**Macaca fascicularis Arrestin beta 1 (ARRB1)**

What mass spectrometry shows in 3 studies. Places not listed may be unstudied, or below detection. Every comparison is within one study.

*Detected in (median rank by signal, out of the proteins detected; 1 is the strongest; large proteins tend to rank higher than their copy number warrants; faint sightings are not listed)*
  spinal cord: rank 510 of 5200 (1 study)
  cerebral cortex: rank 980 of 5300 (1 study)
  liver: rank 2500 of 4300 (1 study)

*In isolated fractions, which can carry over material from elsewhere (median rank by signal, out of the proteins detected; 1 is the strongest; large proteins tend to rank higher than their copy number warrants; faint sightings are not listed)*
  cerebral cortex, synaptosomes: rank 1300 of 7900 (1 study)